# cytochrome b-c1 complex subunit Rieske, mitochondrial (LOC100522678), Sus scrofa

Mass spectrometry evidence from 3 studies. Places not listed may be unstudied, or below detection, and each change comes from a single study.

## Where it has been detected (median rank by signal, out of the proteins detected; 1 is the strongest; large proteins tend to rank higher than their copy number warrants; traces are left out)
heart left ventricle  rank 120 of 1300 (1 study)
lung  rank 1100 of 2400 (1 study)
lung lower lobe  rank 1300 of 3200 (1 study)
airway leukocytes  rank 1200 of 2400 (1 study)
lung upper lobe  rank 1300 of 2900 (1 study)